== acetyl-CoA carboxylase carboxyl transferase subunit alpha (accA), Vibrio parahaemolyticus ==

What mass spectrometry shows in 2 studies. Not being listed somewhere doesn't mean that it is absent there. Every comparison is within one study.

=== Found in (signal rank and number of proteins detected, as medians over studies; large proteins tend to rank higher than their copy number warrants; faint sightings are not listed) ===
- cultured cells	no. 170 of 2200 (1 study)
- biofilm	no. 190 of 1600 (1 study)

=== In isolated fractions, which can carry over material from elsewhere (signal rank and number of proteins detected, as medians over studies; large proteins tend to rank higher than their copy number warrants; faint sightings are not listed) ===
- cultured cells, culture medium	no. 280 of 1200 (1 study)